## Metabolites released by Blautia producta into a chemically defined medium

Blautia producta is a strictly anaerobic, Gram-positive member of the human gut Lachnospiraceae. It was grown for 20 hours at 37 °C in the chemically defined medium ZMB1, and the cell-free spent medium was compared with uninoculated medium by HILIC LC-MS/MS in positive mode. Compounds that rise in the spent medium reflect what the bacterium secretes.

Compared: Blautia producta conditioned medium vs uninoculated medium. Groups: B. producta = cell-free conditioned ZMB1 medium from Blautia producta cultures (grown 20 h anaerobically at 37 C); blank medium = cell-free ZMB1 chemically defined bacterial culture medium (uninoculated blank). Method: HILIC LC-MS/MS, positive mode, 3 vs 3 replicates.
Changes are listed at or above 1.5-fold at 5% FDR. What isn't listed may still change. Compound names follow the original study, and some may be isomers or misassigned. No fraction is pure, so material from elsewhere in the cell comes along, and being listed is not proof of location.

Of 30 compounds tested, 1 was higher and none lower in “B. producta” than in “blank medium”.

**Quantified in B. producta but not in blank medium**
GABA; 3/3 replicates

The compound that stands out is GABA, the main inhibitory neurotransmitter, which bacteria make by decarboxylating glutamate.